MAP4 – Microtubule-associated protein 4, Homo sapiens (entries 1 to 254 of 1525)

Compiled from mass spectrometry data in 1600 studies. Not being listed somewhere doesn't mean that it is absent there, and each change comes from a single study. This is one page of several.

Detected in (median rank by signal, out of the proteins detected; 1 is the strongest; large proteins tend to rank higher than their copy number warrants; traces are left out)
* K029A cells  no. 5 of 6600 (1 study)
* cultured breast cell line  no. 7 of 6900 (1 study)
* giant cell tumor of bone cells  no. 18 of 7000 (1 study)
* mesangial cells  no. 19 of 6800 (1 study)
* HFFF-TERT fibroblasts (Homo sapiens with Vaccinia virus)  no. 21 of 6900 (2 studies, 19 to 23)
* HFFF-TERT fibroblasts  no. 22 of 6900 (2 studies, 21 to 22)
* mammary xenograft tumor (Homo sapiens with Mus musculus)  no. 24 of 8100 (1 study)
* urothelial cells  no. 24 of 7500 (1 study)
* iPSC-derived retinal pigment epithelium  no. 25 of 7600 (1 study)
* urothelial cells (Homo sapiens with BK polyomavirus)  no. 25 of 7500 (1 study)
* fibroblasts (Homo sapiens with Murine respirovirus)  no. 25 of 7300 (1 study)
* JJN-3 cells  no. 27 of 8400 (1 study)
* renal proximal tubular epithelial cells  no. 26 of 7500 (1 study)
* LM2 cells  no. 26 of 7400 (1 study)
* renal proximal tubular epithelial cells (Homo sapiens with BK polyomavirus)  no. 28 of 7500 (1 study)
* iPSC-derived neuronal cells  no. 34 of 7600 (1 study)
* HFFF-TERT fibroblasts (Homo sapiens with Human betaherpesvirus 5)  no. 33 of 7000 (2 studies, 20 to 46)
* kidney tubular epithelial cells  no. 41 of 9200 (1 study)
* osteosarcoma cells  no. 36 of 7100 (1 study)
* SGBS preadipocytes  no. 22 of 2600 (1 study)
* OKF6/TERT1 cells  no. 28 of 4100 (1 study)
* HLE-B3 cells  no. 33 of 4600 (1 study)
* tumor  no. 39 of 6200 (1 study)
* fibroblasts (Homo sapiens with human cytomegalovirus)  no. 41 of 6600 (1 study)
* SNU-423 cells  no. 41 of 6600 (1 study)
* iPSC-derived astrocytes (Homo sapiens with JC polyomavirus)  no. 46 of 7600 (1 study)
* AC16 cells (Homo sapiens with Severe acute respiratory syndrome coronavirus 2)  no. 35 of 4400 (1 study)
* RC-K8 cells  no. 48 of 7800 (1 study)
* pericytes (Homo sapiens with Human immunodeficiency virus 1 with Severe acute respiratory syndrome coronavirus 2)  no. 44 of 6500 (1 study)
* pancreatic neuroendocrine neoplasm  no. 46 of 7000 (1 study)
* osteoblasts  no. 51 of 7100 (1 study)
* luminal progenitor cells  no. 48 of 5800 (1 study)
* pericytes (Homo sapiens with Severe acute respiratory syndrome coronavirus 2)  no. 51 of 6500 (1 study)
* SNU-C5 cells (Homo sapiens with Escherichia coli)  no. 62 of 9100 (1 study)
* SNU-C5 cells  no. 59 of 8000 (1 study)
* MCF7 and T47D cells  no. 57 of 7400 (1 study)
* cervical squamous cell carcinoma cells  no. 53 of 6300 (1 study)
* NCI-H1568 cells  no. 57 of 7200 (1 study)
* pleura  no. 52 of 5500 (1 study)
* OCI-Ly1 cells  no. 64 of 7900 (1 study)
* 1BR3-hTERT cells  no. 68 of 7400 (1 study)
* WI-38 cells  no. 41 of 2500 (1 study)
* ovarian clear cell carcinoma cells  no. 64 of 6100 (1 study)
* 1321N1 cells  no. 88 of 11000 (1 study)
* KM12L4a cells  no. 65 of 5600 (1 study)
* HFFF-TERT fibroblasts (Homo sapiens with human cytomegalovirus)  no. 71 of 5800 (1 study)
* iPSC-derived neural cells  no. 86 of 8300 (1 study)
* cartilage chondrocytes  no. 53 of 3100 (1 study)
* embryoid bodies  no. 83 of 7200 (1 study)
* MEL202 R625G-DEG cells  no. 87 of 7900 (1 study)
* SK-N-SH cells (Homo sapiens with Severe acute respiratory syndrome coronavirus 2)  no. 68 of 4600 (1 study)
* MDA-MB-231-LM2 cells  no. 75 of 5600 (1 study)
* valve interstitial cells  no. 89 of 7600 (1 study)
* podocytes  no. 53 of 2700 (2 studies, 39 to 67)
* Hep3B2.1-7 cells  no. 86 of 6600 (1 study)
* SCC13 cells  no. 70 of 4400 (1 study)
* fibroblasts (Homo sapiens with Human betaherpesvirus 5)  no. 88 of 6900 (1 study)
* mammary epithelial and breast cancer cell lines  no. 70 of 4300 (1 study)
* A549-hACE2 cells (Homo sapiens with Severe acute respiratory syndrome coronavirus 2)  no. 88 of 6700 (1 study)
* T2 cells  no. 74 of 4700 (1 study)
* Tig120 fibroblasts  no. 64 of 3500 (1 study)
* GSC456 glioblastoma stem cells  no. 92 of 7000 (1 study)
* astrocytes (Homo sapiens with Severe acute respiratory syndrome coronavirus 2)  no. 83 of 5600 (1 study)
* A1847 cells  no. 74 of 4400 (1 study)
* pericytes  no. 91 of 6500 (1 study)
* A549-hACE2 cells  no. 93 of 6700 (1 study)
* HaCaT cells (Homo sapiens with Human alphaherpesvirus 1)  no. 87 of 5800 (1 study)
* trophectoderm stem cells  no. 66 of 3000 (1 study)
* HCCLM3 cells  no. 93 of 5800 (1 study)
* myoblasts (Homo sapiens with Zika virus)  no. 70 of 3300 (1 study)
* HFFF2 cells  no. 100 of 6700 (1 study)
* NCI-H929 cells  no. 120 of 8500 (1 study)
* HCA2 fibroblasts  no. 56 of 2000 (1 study)
* NALM-6 cells  no. 120 of 8100 (1 study)
* LX-2 cells  no. 110 of 7300 (2 studies, 84 to 140)
* low-grade serous ovarian carcinoma cell lines  no. 98 of 5500 (1 study)
* ABC-1 cells  no. 77 of 3300 (1 study)
* spleen  no. 78 of 3200 (1 study)
* bone marrow mesenchymal stromal cells  no. 96 of 4800 (2 studies, 51 to 140)
* HK-2 cells (Homo sapiens with Severe acute respiratory syndrome coronavirus 2)  no. 91 of 4300 (1 study)
* Huh7 cells (Homo sapiens with MERS coronavirus)  no. 120 of 6900 (1 study)
* internal thoracic artery endothelial cells  no. 79 of 3000 (1 study)
* synovial fibroblasts  no. 67 of 2200 (3 studies, 16 to 220)
* glioblastoma tumor  no. 85 of 3100 (1 study)
* astrocytes (Homo sapiens with Human immunodeficiency virus 1 with Severe acute respiratory syndrome coronavirus 2)  no. 110 of 5600 (1 study)
* lymph node perfusate  no. 59 of 1500 (1 study)
* LNCaP AI cells  no. 130 of 6700 (1 study)
* lymphoblastoid cells  no. 95 of 3600 (2 studies, 46 to 140)
* dental pulp stem cells  no. 100 of 4400 (1 study)
* SUM159PT cells  no. 120 of 5600 (6 studies, 28 to 1300)
* A375R cells  no. 120 of 5600 (1 study)
* UPMM2 cells  no. 89 of 3000 (1 study)
* BT-549 cells  no. 130 of 5900 (4 studies, 66 to 520)
* dermal lymphatic endothelial cells  no. 110 of 4600 (1 study)
* LS180 cells  no. 170 of 11000 (1 study)
* KURAMOCHI cells  no. 120 of 5100 (1 study)
* bronchial epithelial cells (Homo sapiens with Severe acute respiratory syndrome coronavirus 2)  no. 120 of 5400 (1 study)
* bronchial epithelial cells (Homo sapiens with Severe acute respiratory syndrome-related coronavirus)  no. 130 of 5400 (1 study)
* Hs 578T cells  no. 130 of 5600 (2 studies, 55 to 200)
* mesenchymal stem cells  no. 120 of 4800 (4 studies, 4 to 780)
* aortic smooth muscle cells  no. 130 of 5300 (1 study)
* cancer cell lines  no. 150 of 6900 (2 studies, 61 to 230)
* Huh7 cells (Homo sapiens with SARS coronavirus)  no. 140 of 6500 (1 study)
* CHME3 cells  no. 110 of 3800 (1 study)
* pancreatic stellate cells  no. 94 of 2600 (2 studies, 81 to 110)
* bronchial epithelial cells  no. 110 of 3700 (3 studies, 82 to 840)
* HFE145 cells  no. 92 of 2400 (1 study)
* oral squamous cell carcinoma tissue  no. 78 of 1700 (1 study)
* synovial membrane  no. 160 of 7000 (1 study)
* NCI-H838 cells  no. 110 of 3100 (1 study)
* HFF-1 cells (Homo sapiens with Human betaherpesvirus 5)  no. 140 of 5100 (1 study)
* GAMG cells  no. 160 of 7000 (2 studies, 73 to 250)
* SiHa cells (Homo sapiens with Human papillomavirus type 16)  no. 120 of 3900 (1 study)
* lentoid bodies  no. 180 of 8700 (1 study)
* hepatocyte-like cells  no. 110 of 3300 (1 study)
* ERα-CALUX cells  no. 130 of 4700 (1 study)
* HFE cells  no. 80 of 1700 (1 study)
* testis  no. 120 of 3900 (2 studies, 24 to 220)
* myoblasts  no. 100 of 2700 (2 studies, 74 to 130)
* hTERT RPE-1 cells  no. 170 of 7100 (3 studies, 32 to 270)
* neuroepithelial stem cells  no. 110 of 3200 (1 study)
* meibomian gland carcinoma cells  no. 120 of 3800 (1 study)
* Huh7 cells (Homo sapiens with Severe acute respiratory syndrome coronavirus 2)  no. 160 of 5900 (2 studies, 72 to 240)
* skin fibroblasts  no. 130 of 3900 (10 studies, middle half 78 to 250)
* neural retina  no. 58 of 810 (1 study)
* HFFF2 cells (Homo sapiens with Human betaherpesvirus 5)  no. 170 of 6800 (1 study)
* SW1990 cells  no. 180 of 7000 (1 study)
* GP2d cells  no. 160 of 6200 (1 study)
* KGN cells  no. 130 of 4100 (3 studies, 67 to 300)
* SK-OV-3 cells  no. 120 of 3400 (6 studies, 46 to 270)
* glioma stem cells  no. 180 of 7000 (3 studies, 140 to 180)
* right atrium  no. 160 of 5200 (2 studies, 65 to 250)
* coronary artery smooth muscle cells  no. 130 of 3600 (2 studies, 120 to 140)
* DKFZ-BT66 cells  no. 160 of 5700 (1 study)
* MRC-5 cells  no. 110 of 2400 (2 studies, 96 to 120)
* retinal pigment epithelium  no. 190 of 7100 (1 study)
* NCH82 cells  no. 110 of 2600 (1 study)
* ES-2 cells  no. 160 of 4800 (1 study)
* iPSC-derived astrocytes  no. 180 of 6800 (4 studies, 120 to 1900)
* UPMM3 cells  no. 130 of 3200 (1 study)
* IGROV1 cells  no. 160 of 5200 (1 study)
* inner foreskin  no. 55 of 580 (1 study)
* liver sinusoidal endothelial cells  no. 190 of 6800 (1 study)
* tumor pericytes  no. 170 of 5600 (1 study)
* U2OS cells  no. 160 of 4800 (20 studies, middle half 83 to 360)
* BeWo b30 cells  no. 150 of 4000 (1 study)
* NIH:OVCAR-3 cells  no. 170 of 4900 (1 study)
* U1 cells (Homo sapiens with Human immunodeficiency virus 1)  no. 190 of 6400 (1 study)
* cardiac fibroblasts  no. 140 of 3200 (2 studies, 120 to 150)
* breast cell lines  no. 120 of 2300 (1 study)
* outer foreskin  no. 60 of 600 (1 study)
* Caco-2 cells (Homo sapiens with Severe acute respiratory syndrome coronavirus 2)  no. 180 of 5100 (4 studies, 78 to 560)
* KBM-7 cells  no. 210 of 7500 (1 study)
* DKFZ-BT40 cells  no. 190 of 5600 (1 study)
* U-87 MG cells  no. 180 of 5200 (4 studies, 98 to 940)
* stem cell-derived cardiomyocyte aggregates  no. 160 of 4000 (1 study)
* hepatic progenitor cells  no. 150 of 3400 (1 study)
* naive pluripotent stem cells  no. 160 of 4300 (1 study)
* epidermis of skin equivalent  no. 150 of 3700 (1 study)
* U251 cells  no. 190 of 5400 (3 studies, 180 to 320)
* TIG-3 cells  no. 210 of 6700 (1 study)
* hepatic stellate cells  no. 200 of 6400 (1 study)
* KM12 cells  no. 190 of 5500 (2 studies, 69 to 310)
* H1792 cells  no. 140 of 2900 (1 study)
* Patu-T cells  no. 140 of 2800 (1 study)
* RERF-LC-KJ cells  no. 150 of 3300 (1 study)
* glioblastoma  no. 160 of 3400 (8 studies, middle half 100 to 370)
* PC-3 cells  no. 200 of 5800 (10 studies, middle half 120 to 490)
* KMS-34 cells  no. 180 of 4700 (1 study)
* stem cell-derived cerebral organoids  no. 200 of 5600 (1 study)
* A-498 cells  no. 200 of 5300 (2 studies, 55 to 340)
* blood outgrowth endothelial cells  no. 250 of 8300 (1 study)
* HEK293 Flp-In cells  no. 250 of 8400 (1 study)
* NB1 cells  no. 250 of 8300 (2 studies, 45 to 460)
* aortic endothelial cells  no. 220 of 6100 (2 studies, 110 to 320)
* dermal microvascular endothelial cells  no. 220 of 6700 (2 studies, 19 to 430)
* H226 cells  no. 160 of 3100 (1 study)
* D283 Med cells  no. 270 of 9600 (1 study)
* nasal mucosa  no. 180 of 4000 (1 study)
* AC16 cells  no. 230 of 6500 (2 studies, 180 to 270)
* LS1034 cells  no. 250 of 7900 (1 study)
* iPS cells  no. 160 of 3400 (5 studies, 110 to 300)
* N/TERT keratinocytes  no. 200 of 4700 (1 study)
* MCF7-TR cells  no. 100 of 1300 (1 study)
* HBEC3-KT cells  no. 200 of 4600 (1 study)
* ARPE-19 cells  no. 240 of 6600 (2 studies, 69 to 400)
* RCC4 cells  no. 230 of 6300 (1 study)
* skeletal muscle myotubes  no. 170 of 3400 (2 studies, 46 to 290)
* bone marrow-derived mesenchymal stromal cells  no. 75 of 650 (1 study)
* kidney tubulointerstitium  no. 240 of 6800 (1 study)
* MD55A3 cells  no. 260 of 7700 (1 study)
* SKOV3-IP1 cells  no. 240 of 6300 (1 study)
* liver endothelial cells  no. 270 of 8400 (1 study)
* A549 cells (Homo sapiens with Human adenovirus C serotype 5)  no. 220 of 5600 (1 study)
* bone marrow stromal cells  no. 160 of 2800 (2 studies, 46 to 280)
* HUVEC-CS cells  no. 230 of 5900 (1 study)
* differentiated neurons  no. 170 of 3200 (1 study)
* kidney endothelial cells  no. 280 of 8500 (1 study)
* lung endothelial cells  no. 280 of 8500 (1 study)
* dermal fibroblasts  no. 230 of 5300 (10 studies, middle half 100 to 360)
* astrocytes  no. 200 of 4000 (3 studies, 60 to 340)
* WM239A cells  no. 260 of 7200 (1 study)
* HUVEC  no. 240 of 6000 (7 studies, 53 to 350)
* gastric cancer cell lines  no. 270 of 7500 (1 study)
* A549 cells (Homo sapiens with Influenza A virus)  no. 260 of 7100 (4 studies, 230 to 320)
* A2780 cells  no. 250 of 6100 (4 studies, 54 to 990)
* pancreatic stroma  no. 140 of 2000 (1 study)
* glomeruli  no. 130 of 1600 (3 studies, 51 to 440)
* RD cells (Homo sapiens with Enterovirus A71)  no. 160 of 2600 (1 study)
* A549 cells  no. 250 of 6100 (32 studies, middle half 120 to 390)
* HFF-1 cells  no. 220 of 4700 (4 studies, 150 to 880)
* testicular peritubular cells  no. 160 of 2600 (2 studies, 80 to 240)
* urothelial tumor cells  no. 200 of 3700 (1 study)
* SW480 and SW620 cells  no. 190 of 3700 (1 study)
* cardiac endothelial cells  no. 300 of 8400 (1 study)
* PC-3 and PC-3M cells  no. 170 of 2600 (1 study)
* dorsolateral prefrontal cortex  no. 170 of 2800 (1 study)
* pluripotent stem cell-derived neurons  no. 210 of 4100 (1 study)
* frontal lobe  no. 180 of 3000 (1 study)
* A549 cells (Homo sapiens with Severe acute respiratory syndrome coronavirus 2)  no. 210 of 4100 (4 studies, 79 to 660)
* MOLT-4 cells  no. 250 of 5600 (2 studies, 240 to 250)
* UMRC-2 cells  no. 160 of 2400 (1 study)
* Ewing sarcoma xenograft tumors (Homo sapiens with Mus musculus)  no. 250 of 5600 (1 study)
* MDA-MB-231 cells  no. 220 of 4100 (40 studies, middle half 120 to 400)
* WPMY-1 cells  no. 180 of 3100 (1 study)
* left atrium  no. 240 of 5300 (1 study)
* brain endothelial cells  no. 310 of 8500 (1 study)
* iPSC-derived myoblasts  no. 260 of 5700 (1 study)
* THP-1 macrophages (Homo sapiens with Vaccinia virus)  no. 290 of 7200 (1 study)
* medulloblastoma  no. 300 of 7700 (2 studies, 290 to 310)
* 293T cells (Homo sapiens with Severe acute respiratory syndrome coronavirus 2)  no. 300 of 7600 (1 study)
* SK-MEL-28 cells  no. 290 of 7000 (2 studies, 120 to 460)
* chorionic villus  no. 91 of 680 (1 study)
* OVSAHO cells  no. 250 of 5000 (1 study)
* glomerulus  no. 140 of 1600 (6 studies, 110 to 320)
* HCT116 cells  no. 250 of 5100 (34 studies, middle half 140 to 420)
* medulloblastoma tumor  no. 320 of 8300 (1 study)
* induced neurons  no. 270 of 5900 (5 studies, 170 to 640)
* ovarian carcinoma  no. 240 of 4400 (1 study)
* brain microvascular endothelial cells  no. 250 of 4900 (5 studies, 190 to 360)
* fibroblasts  no. 280 of 5700 (6 studies, 20 to 490)
* cholangiocytes  no. 320 of 7500 (1 study)
* pancreatic β-like cell spheroids  no. 180 of 2400 (1 study)
* oocytes  no. 160 of 1900 (1 study)
* Calu-3 cells (Homo sapiens with Severe acute respiratory syndrome coronavirus 2)  no. 320 of 7400 (4 studies, 42 to 1200)
* Ewing sarcoma cells  no. 320 of 7300 (1 study)
* CHLA-266 cells  no. 190 of 2700 (1 study)
* OV81.2 cells  no. 310 of 7200 (1 study)
* pancreatic tumor  no. 260 of 5100 (4 studies, 180 to 520)
* Huh7 cells  no. 300 of 6500 (14 studies, middle half 160 to 600)
* embryonic stem cells  no. 310 of 7100 (6 studies, 62 to 1100)
* SD-1 cells  no. 280 of 5700 (1 study)
* A549 cells (Homo sapiens with Influenza B virus)  no. 280 of 5300 (1 study)
* OVCAR-8 cells  no. 300 of 6000 (3 studies, 100 to 440)